**Escherichia coli yffS (Uncharacterized protein YffS) [P76550]**

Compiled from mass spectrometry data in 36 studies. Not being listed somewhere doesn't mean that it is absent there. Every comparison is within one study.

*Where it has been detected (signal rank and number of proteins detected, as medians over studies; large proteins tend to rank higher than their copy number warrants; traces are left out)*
  cultured cells (Escherichia coli with Escherichia virus T7) — #750 of 2700 (1 study)
  cultured cells — #900 of 2000 (31 studies, middle half 730 to 1000)
  cultured cells (Escherichia coli with Eggerthella lenta) — #820 of 1300 (1 study)
  cultured cells (Escherichia coli with Escherichia phage hildybeyeler) — #1200 of 2400 (1 study)
  biofilm — #1000 of 1800 (1 study)

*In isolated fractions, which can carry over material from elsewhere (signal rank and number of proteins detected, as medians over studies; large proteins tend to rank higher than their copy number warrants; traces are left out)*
  cultured cells, soluble high molecular weight fraction — #450 of 1800 (1 study)

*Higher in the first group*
  ssrA deletion vs wild type, both with pMW118 vector, in Escherichia coli BW25113 cultures carrying the pMW118 vector: 1.8× (n=3)
  K4M* strain vs K4e parental strain, in engineered formatotrophic Escherichia coli K4 strains: 2.2× (n=3)
  evolved K4Me1 vs K4e parental strain, in engineered formatotrophic Escherichia coli K4 strains: 2.6× (n=3)
  evolved K4Me2 vs K4e parental strain, in engineered formatotrophic Escherichia coli K4 strains: 2.4× (n=3)

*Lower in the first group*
  aerobic vs anaerobic growth, wild type, in Escherichia coli K-12 MG1655 cells grown in MOPS glucose minimal medium: 2.3× (n=3)
  90 min outgrowth vs stationary phase (0 min), in Escherichia coli K-12 cells growing in LB: 3.1× (n=2)
  hfq deletion vs wild type, in Escherichia coli K-12 MG1655 cells grown in Gutnick minimal medium and nitrogen-starved for 24 h: 1.3× (n=3)

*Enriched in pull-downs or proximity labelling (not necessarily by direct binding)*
  XP probe pull-down vs DMSO without probe, in avidin pull-downs from Escherichia coli K12 cells: quantified only in XP probe (n=4)